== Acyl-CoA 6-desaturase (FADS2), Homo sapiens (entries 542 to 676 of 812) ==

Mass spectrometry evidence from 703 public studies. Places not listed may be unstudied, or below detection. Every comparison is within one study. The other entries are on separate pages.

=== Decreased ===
  bleomycin (60 ug/mL, 72 h) vs DMSO control — human A549 lung adenocarcinoma cells — 1.6-fold (n=5)
  influenza A virus infection (18 h) vs mock — human A549 cells — 1.8-fold (n=3)
  tubercidin vs DMSO, SARS-CoV infected — human A549-ACE2 cells — 2-fold (n=4)
  tubercidin vs DMSO, SARS-CoV-2 infected — human A549-ACE2 cells — 2.2-fold (n=4)
  SARS-CoV-2 infection (24 h) vs uninfected — human A549-ACE2 cells — 2.1-fold (n=2)
  doxycycline-induced EWSR1-FLI1 knockdown vs untreated — human A673 Ewing sarcoma cells with doxycycline-inducible EWSR1-FLI1 shRNA — 1.6-fold (n=3)
  nsp15 H235A EndoU mutant vs wild-type SARS-CoV-2 (72 h) — human stem cell-derived lung alveolar type II epithelial cells — 1.7-fold (n=3)
  nsp15 K290A EndoU mutant vs wild-type SARS-CoV-2 (72 h) — human stem cell-derived lung alveolar type II epithelial cells — 1.5-fold (n=3)
  MitoQ vs untreated — human BE(2)-C MYCN-amplified neuroblastoma cells — 2.5-fold (n=3)
  urban particulate matter (125 µg/mL, 24 h) vs unexposed — cytoplasmic fraction of human BEAS-2B bronchial epithelial cells — 3.2-fold (n=3)
  interferon gamma vs untreated — cultured human brain endothelial cells — 2.1-fold (n=3)
  100 µM paraquat (24 h) vs untreated — primary human brain microvascular endothelial cells expanded in culture — 3.2-fold (n=3)
  prototypic OROV BeAn infection vs mock — brain organoids derived from human induced pluripotent stem cells — 8.9-fold (n=3)
  novel reassortant OROV infection vs mock — brain organoids derived from human induced pluripotent stem cells — 5-fold (n=3)
  DZNep vs vehicle, mock-infected — primary normal human bronchial epithelial cells (NHBE) grown in culture — 2-fold (n=6)
  DZNep vs vehicle, SARS-CoV infected — primary normal human bronchial epithelial cells (NHBE) grown in culture — 2.3-fold (n=6)
  DZNep vs vehicle, SARS-CoV-2 infected — primary normal human bronchial epithelial cells (NHBE) grown in culture — 2.1-fold (n=6)
  SARS-CoV-2 infection (24 h) vs mock — human Caco-2 cells — 1.5-fold (n=3)
  SARS-CoV-2 infection (24 h) vs mock — human Calu-3 cells — 1.3-fold (n=3)
  alpha variant SARS-CoV-2 (3 days) vs not infected — human Calu-3 lung adenocarcinoma cells — 1.3-fold (n=3)
  ancestral SARS-CoV-2 (7 days) vs not infected — human Calu-3 lung adenocarcinoma cells — 1.3-fold (n=3)
  alpha variant SARS-CoV-2 (7 days) vs not infected — human Calu-3 lung adenocarcinoma cells — 1.4-fold (n=3)
  day 25 vs day 0 of differentiation — human cerebral organoids derived from stem cells — 2.2-fold (n=4)
  day 43 vs day 0 of differentiation — human cerebral organoids derived from stem cells — 2.1-fold (n=4)
  day 70 vs day 0 of differentiation — human cerebral organoids derived from stem cells — 2.9-fold (n=4)
  day 120 vs day 0 of differentiation — human cerebral organoids derived from stem cells — 3.3-fold (n=4)
  doxycycline-induced EWSR1-ERG knockdown vs untreated — human CHLA-25 Ewing sarcoma cells with doxycycline-inducible EWSR1-ERG shRNA — 2.3-fold (n=3)
  cortical organoids (IDMA medium) vs undifferentiated iPSCs — 10-week cortical organoids differentiated from human induced pluripotent stem cells vs human induced pluripotent stem cells (UCLiOO017-A-1 line) — 2.9-fold (n=3)
  cortical organoids (BrainPhys medium) vs undifferentiated iPSCs — 10-week cortical organoids differentiated from human induced pluripotent stem cells vs human induced pluripotent stem cells (UCLiOO017-A-1 line) — 7.2-fold (n=3)
  Plasmax vs DMEM culture medium — human CRL-1620 brain cancer cells — 2.2-fold (n=3)
  Torin vs DMSO — cultured human cells (FamC set) — 2.1-fold (n=4)
  Torin vs DMSO — cultured human cells (FamB set) — 1.9-fold (n=4)
  FBL knockdown vs scrambled control, 96 h — cultured human cells — 1.9-fold (n=3)
  DTT vs no DTT, both with PDGF — human dermal fibroblasts — 3.7-fold (n=3)
  100 µM vemurafenib vs DMSO control (1 h) — cultured human dermal microvascular endothelial cells from foreskin — 1.3-fold (n=3)
  14 days of differentiation (PBS) vs undifferentiated — human neural stem cells differentiated in culture for 14 days vs human neural stem cells in culture — 3.7-fold (n=3)
  90 days of differentiation vs undifferentiated stem cells — human neocortex-derived neuroepithelial stem cell cultures — 3.5-fold (n=3)
  120 days of differentiation vs undifferentiated stem cells — human neocortex-derived neuroepithelial stem cell cultures — 3.1-fold (n=2)
  GC7 vs untreated — human DU145 prostate cancer cells — 1.9-fold (n=3)
  embryoid bodies vs iPSCs — embryoid bodies differentiated from human hi12 iPSCs vs human hi12 induced pluripotent stem cells — 1.8-fold (n=3)
  embryoid body differentiation vs undifferentiated stem cells — embryoid bodies differentiated from human H9 embryonic stem cells vs human H9 embryonic stem cells — 2.2-fold (n=3)
  embryoid body differentiation vs undifferentiated stem cells — embryoid bodies differentiated from human HS980 embryonic stem cells vs human HS980 embryonic stem cells — 4.3-fold (n=3)
  Q-VD-OPh vs DMSO vehicle — normal human epidermal keratinocytes cultured from neonatal foreskin — 4.1-fold (n=3)
  polychromatophilic stage vs late basophilic stage — FACS-sorted erythroid cells from in vitro differentiation of human CD34+ hematopoietic stem and progenitor cells — 3.2-fold (n=4)
  doxycycline-induced EWSR1-FLI1 knockdown vs untreated — human EW-1 Ewing sarcoma cells with doxycycline-inducible EWSR1-FLI1 shRNA — 1.8-fold (n=3)
  doxycycline-induced EWSR1-ERG knockdown vs untreated — human EW-3 Ewing sarcoma cells with doxycycline-inducible EWSR1-ERG shRNA — 1.8-fold (n=3)
  HSV-1 infection 36 h vs 0 h — human gingival fibroblasts cultured in vitro — 4-fold (n=3)
  HSV-1 infection 48 h vs 0 h — human gingival fibroblasts cultured in vitro — 3.8-fold (n=3)
  HSV-1 infection 72 h vs 0 h — human gingival fibroblasts cultured in vitro — 4.4-fold (n=3)
  LAMP2A knockdown vs control — patient-derived human glioblastoma stem cells — 2.9-fold (n=4)
  5 µM FRB56 vs untreated — patient-derived GNS166 glioma stem cells cultured as adherent neural stem cell cultures — 2.4-fold (n=4)
  YRDC knockdown vs control knockdown, both in high threonine medium — human GSC456 glioblastoma stem cells — 1.6-fold (n=4)
  hydrocortisone (2.75 µM, 48 h) vs vehicle — human H1944 lung adenocarcinoma cells grown after hormone deprivation — 2.2-fold (n=3)
  USP18 knockout vs wild type, both treated with IFN — human HAP1 cells — 1.9-fold (n=3)
  IFNα2a vs untreated, in USP18 knockout — human HAP1 cells — 1.6-fold (n=3)
  MRPS27 knockout vs wild type — human HEK293 cells — quantified only in wild-type (n=4)
  BI03058451 (1 µM, 24 h) vs DMSO — human HEK293 cells — 5.3-fold (n=3)
  cycloheximide (100 µg/ml, 24 h) vs DMSO — human HEK293 cells — 5.4-fold (n=3)
  CC-885 (1 µM, 24 h) vs DMSO — human HEK293 cells — 4.4-fold (n=3)
  MFN2 knockout vs wild type — human HEK293 cells — 2.5-fold (n=5)
  ATP5F1B knockout vs wild type — human HEK293 cells — 3-fold (n=3)
  SDHA knockout vs control — human HEK293 cells — 2.9-fold (n=3)
  hypoxia (1% O2, 1 week) vs normoxia (21% O2) — human HEK293 wild-type cells — 6.4-fold (n=3)
  doxycycline-induced AFG3L2 E408Q vs uninduced (DMSO) — human HEK cells with inducible His-tagged AFG3L2 — 2.3-fold (n=5)
  doxycycline-induced SPG7 E409Q vs uninduced (DMSO) — human HEK cells with inducible His-tagged SPG7 — 10-fold (n=5)
  ATPAF1, ATPAF2 and FMC1 triple knockout vs wild type — mitoplasts from human HEK293 cells — 1.9-fold (n=2)
  chronic heat stress 39 °C for 4 days vs 37 °C, Hsp90β knockout — human HEK293T cells — 1.9-fold (n=3)
  PNPLA3-I148M vs wild-type PNPLA3 — human Hep3B hepatoma cells with endogenous PNPLA3 (HiBiT-tagged) — 2.1-fold (n=8)
  day 12 of hepatogenic differentiation vs day 0 undifferentiated — human induced pluripotent stem cells undergoing hepatogenic differentiation — 2.3-fold (n=4)
  day 12 of HC3X differentiation vs day 0 undifferentiated — human induced pluripotent stem cells undergoing hepatogenic differentiation — 2.5-fold (n=4)
  day 20 of HC3X differentiation vs day 0 undifferentiated — human induced pluripotent stem cells undergoing hepatogenic differentiation — 5.4-fold (n=4)
  HNF4A DNA-binding domain deletion vs wild type, at day 9 — hepatic progenitor cells (day 9 of differentiation) derived from human embryonic stem cells — 2.3-fold (n=4)
  HNF4A DNA-binding domain deletion vs wild type, at day 16 — immature hepatocytes (day 16 of differentiation) derived from human embryonic stem cells — quantified only in Day 16 WT (n=4)
  acetaminophen plus interleukin-6 vs interleukin-6 alone — human HepG2 hepatoma cells — 1.8-fold (n=3)
  diclofenac plus interleukin-6 vs interleukin-6 alone — human HepG2 hepatoma cells — 1.9-fold (n=3)
  acetaminophen vs DMSO vehicle — human HepG2 hepatoma cells — 1.7-fold (n=3)
  diclofenac vs DMSO vehicle — human HepG2 hepatoma cells — 1.8-fold (n=3)
  simvastatin (25 µM, 48 h) vs vehicle control — human HepG2 cells — quantified only in control (n=3, technical repeats)
  HCMV infection (72 h) vs mock, in ZAP knockout cells — human HFF-1 foreskin fibroblasts — 1.8-fold (n=4)
  monkeypox virus infection (24 h) vs mock infection (24 h) — human HFF-1 foreskin fibroblast cells — quantified only in mock 24 h (n=5)
  vaccinia virus 18 h vs 18 h mock — human HFFF-TERT fibroblasts — 2.1-fold (n=3)
  C6L-deleted vs wild-type vaccinia virus infection (12 h) — human HFFF-TERT fibroblasts — 1.3-fold (n=3)
  MVA infection (4 h) vs mock-infected — human HFFF-TERT telomerase-immortalised foreskin fibroblasts — 1.3-fold (n=2)
  MVA infection (8 h) vs mock-infected — human HFFF-TERT telomerase-immortalised foreskin fibroblasts — 2-fold (n=2)
  MVA infection (12 h) vs mock-infected — human HFFF-TERT telomerase-immortalised foreskin fibroblasts — 3.2-fold (n=2)
  MVA infection (18 h) vs mock-infected — human HFFF-TERT telomerase-immortalised foreskin fibroblasts — 4.5-fold (n=2)
  MVA infection with cytosine arabinoside (18 h) vs mock-infected — human HFFF-TERT telomerase-immortalised foreskin fibroblasts — 3.9-fold (n=2)
  HK83 Δhcp vs wild-type HK83, both with A. actinomycetemcomitans JP2 — immortalized human gingival keratinocyte HGEK-16 cells — 3.6-fold (n=6)
  HK83 Δtle5 Δglh vs wild-type HK83, both with A. actinomycetemcomitans JP2 — immortalized human gingival keratinocyte HGEK-16 cells — 2.9-fold (n=6)
  sodium butyrate plus IL-5 (5 days) vs undifferentiated — human HL-60 clone 15 cells — 2.1-fold (n=4)
  narciclasine (24 h) vs DMSO — human HMC3 microglial cells — 6.9-fold (n=3)
  Torin2 (24 h) vs DMSO — human HMC3 microglial cells — 1.8-fold (n=3)
  miR-940 overexpression vs control pre-miR transfection — human HT-1080 fibrosarcoma cells — 1.8-fold (n=4)
  ionizing radiation-induced senescence vs proliferating cells — human hTERT RPE-1 retinal pigment epithelial cells — 1.9-fold (n=4)
  MERS-CoV infection (24 h) vs mock — human Huh7 hepatoma cells — 1.5-fold (n=3)
  Zika virus infection vs mock, in empty-vector control cells — human Huh7.5 hepatoma cells transduced with lentivirus — 8.7-fold (n=4)
  dengue virus 2 infection vs mock, in empty-vector control cells — human Huh7.5 hepatoma cells transduced with lentivirus — 4.3-fold (n=5)
  interferon gamma vs untreated — cultured human umbilical vein endothelial cells — 3.7-fold (n=3)
  replicative senescent vs proliferative — NP-40-soluble fraction of human IMR90 lung fibroblasts — 1.7-fold (n=4)
  replicative senescent vs proliferative, both ATP-supplemented — NP-40-soluble fraction of human IMR90 lung fibroblasts — 1.7-fold (n=4)
  Inflachromene (5 days) vs untreated — proliferative early-passage human IMR90 lung fibroblasts — 2.5-fold (n=3)
  DMAG-17 (3 days) vs untreated — proliferative early-passage human IMR90 lung fibroblasts — 1.7-fold (n=3)
  hydrogen peroxide (2 h, lysed 24 h later) vs untreated — proliferative early-passage human IMR90 lung fibroblasts — 3.6-fold (n=3)
  induced hepatocytes vs iPSCs, both control — induced hepatocytes differentiated from human iPSCs in culture vs human induced pluripotent stem cells — 9.1-fold (n=5)
  Ngn2-induced neurons (18 days) vs hiPSCs — human hiPSC-derived Ngn2-induced neurons vs human hiPSCs — 5.8-fold (n=2)
  day 2 vs day 0 of neuronal differentiation — H9 human embryonic stem cells differentiating into induced neurons by NGN2 induction — 1.6-fold (n=2)
  day 4 vs day 0 of neuronal differentiation — H9 human embryonic stem cells differentiating into induced neurons by NGN2 induction — 4.1-fold (n=2)
  day 6 vs day 0 of neuronal differentiation — H9 human embryonic stem cells differentiating into induced neurons by NGN2 induction — 3.4-fold (n=2)
  day 8 vs day 0 of neuronal differentiation — H9 human embryonic stem cells differentiating into induced neurons by NGN2 induction — 2.9-fold (n=2); this study has 3 more such comparisons
  9 days of differentiation vs undifferentiated iPSCs — human iPSC-derived NGN2-induced glial-free excitatory neurons (igNeurons) differentiated from iPSCs — 3.8-fold (n=3)
  day 40 neurons vs undifferentiated iPSCs — human iPSC-derived NGN2-induced glial-free excitatory neurons (igNeurons) differentiated from iPSCs — 7.1-fold (n=3)
  FAM134C-GFP rescue vs double knockout without rescue — human H9 embryonic stem cell-derived induced neurons at day 12 of differentiation — 1.3-fold (n=3)
  day 7 of neuronal induction vs undifferentiated iPSCs — human iPSC-derived cells carrying doxycycline-inducible NGN2, cultured feeder-free — 3.2-fold (n=3)
  day 14 of neuronal induction vs undifferentiated iPSCs — human iPSC-derived cells carrying doxycycline-inducible NGN2, cultured feeder-free — 3.8-fold (n=3)
  day 60 vs day 5 of maturation, wild type — human iPSC-derived cardiomyocytes — 19-fold (n=3)
  day 60 vs day 5 of maturation, cTnC D65A mutant — human iPSC-derived cardiomyocytes — 15-fold (n=3)
  iPSC-derived endothelial cells (day 21) vs undifferentiated iPSCs — human iPSC-derived endothelial cells vs human induced pluripotent stem cells — 3-fold (n=3)
  day 17 of differentiation vs day 0 — human induced pluripotent stem cells differentiated into keratinocytes in culture — 2.5-fold (n=5)
  day 3 of neuronal differentiation vs undifferentiated iPSCs — human KOLF2.1J iPSCs differentiated into neurons in culture — 2.3-fold (n=5)
  day 10 of neuronal differentiation vs undifferentiated iPSCs — human KOLF2.1J iPSCs differentiated into neurons in culture — 2.2-fold (n=5)
  day 14 of neuronal differentiation vs undifferentiated iPSCs — human KOLF2.1J iPSCs differentiated into neurons in culture — 2.7-fold (n=5)
  day 21 of neuronal differentiation vs undifferentiated iPSCs — human KOLF2.1J iPSCs differentiated into neurons in culture — 2.3-fold (n=5)
  day 28 of neuronal differentiation vs undifferentiated iPSCs — human KOLF2.1J iPSCs differentiated into neurons in culture — 2.8-fold (n=5)
  day 3 vs day 0 of doxycycline-induced NGN3 differentiation — human NGN3-inducible iPSC-derived neurons (NGN3m line) differentiated in culture — 2.2-fold (n=3)
  H1N1 (MOI 5, 48 h) vs mock infection — human iPSC-derived (KOLF2.1J) neurons differentiated for 21 days — 1.8-fold (n=3)
  H1N1 (MOI 5, 5 days) vs mock infection — human iPSC-derived (KOLF2.1J) neurons differentiated for 21 days — 1.7-fold (n=3)
  HSV-1 (MOI 0.1, 5 days) vs mock infection — human iPSC-derived (KOLF2.1J) neurons differentiated for 21 days — 1.8-fold (n=3)
  HSV-1 (MOI 1, 5 days) vs mock infection — human iPSC-derived (KOLF2.1J) neurons differentiated for 21 days — 1.7-fold (n=3)
  basal-out suspension culture vs Matrigel culture, both in differentiation medium for 6 days — human jejunal enteroids derived from adult stem cells — 2.5-fold (n=4)
  apical-out suspension culture vs Matrigel culture, both in differentiation medium for 6 days — human jejunal enteroids derived from adult stem cells — 16-fold (n=4)
  CTL019 CAR-T cells (3 days) vs no CAR-T cells, non-targeting control — human JeKo-1 mantle cell lymphoma cells with CRISPR activation — 3.3-fold (n=3)
  erdafitinib-resistant vs parental — human JMSU1 bladder cancer cells — 3.2-fold (n=3)
  interferon gamma vs untreated — cultured human kidney endothelial cells — 2.1-fold (n=3)
  differentiation day 1 (24 h) vs proliferating myoblasts (day -1) — immortalized human KM155C25 skeletal muscle satellite cells — 1.4-fold (n=3)
  bicalutamide-resistant vs parental — human LNCaP prostate cancer cells grown as 3D organoids in matrix — 2.5-fold (n=4)